**Grx3, LD40224p in Drosophila melanogaster**

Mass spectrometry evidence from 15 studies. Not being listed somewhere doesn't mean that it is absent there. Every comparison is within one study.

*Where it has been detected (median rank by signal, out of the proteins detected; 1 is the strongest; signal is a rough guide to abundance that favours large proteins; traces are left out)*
* S2R+ cells	#240 of 4200 (1 study)
* testis	#440 of 5700 (1 study)
* embryo	#280 of 1600 (1 study)
* prepupa	#600 of 6900 (1 study)
* larva	#650 of 5100 (2 studies, 400 to 900)
* S2 cells (Drosophila melanogaster with Cricket paralysis virus)	#440 of 1400 (1 study)
* S2 cells	#450 of 1400 (1 study)
* midgut	#600 of 2400 (1 study)
* head	#1300 of 5300 (3 studies, 1200 to 1700)
* flight muscle	#950 of 2200 (1 study)
* male accessory gland	#880 of 1600 (1 study)

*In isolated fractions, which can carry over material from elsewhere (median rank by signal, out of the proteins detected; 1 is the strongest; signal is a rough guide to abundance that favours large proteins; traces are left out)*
* L2-4 cells, cytoplasm	#170 of 3300 (1 study)
* L2-4 cells, membranes	#250 of 3900 (1 study)
* L2-4 cells, soluble nuclear extract	#440 of 3800 (1 study)
* L2-4 cells, chromatin	#640 of 3400 (1 study)

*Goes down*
* indirect flight muscles of adult Drosophila melanogaster | salm knockdown vs wild type | 1.4-fold (n=2)
* Drosophila S2R+ cells | Fl(2)d knockdown vs lacZ control knockdown | 1.6-fold (n=4)

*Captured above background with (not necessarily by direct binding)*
* immunoprecipitates from synaptosome preparations of adult Drosophila melanogaster heads | anti-BRP immunoprecipitation vs IgG control | 10-fold (n=4)